**Elp1 – Elongator complex protein 1 in Drosophila melanogaster**

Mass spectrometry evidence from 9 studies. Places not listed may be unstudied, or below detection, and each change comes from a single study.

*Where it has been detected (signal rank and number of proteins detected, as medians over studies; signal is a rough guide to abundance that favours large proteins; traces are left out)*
S2R+ cells; no. 780 of 4200 (1 study)
preblastoderm embryo extract; no. 950 of 2500 (1 study)
testis; no. 2300 of 5700 (1 study)
prepupa; no. 3300 of 6900 (1 study)
larva; no. 3000 of 5000 (1 study)
head; no. 3600 of 6200 (2 studies, 3300 to 3900)

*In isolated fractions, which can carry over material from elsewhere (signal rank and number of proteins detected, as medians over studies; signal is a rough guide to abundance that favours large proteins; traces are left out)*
S2 cells, lipid droplets; no. 990 of 4100 (1 study)

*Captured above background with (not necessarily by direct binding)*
NTAP-Ph pull-down vs mock pull-down, in anti-protein A pull-downs from cryo-milled Drosophila melanogaster embryos: 3.9× (n=3)
UV crosslinked vs non-crosslinked, in oligo-dT polyA+ RNA pull-downs from Drosophila S2 cells: quantified only in UV (n=3)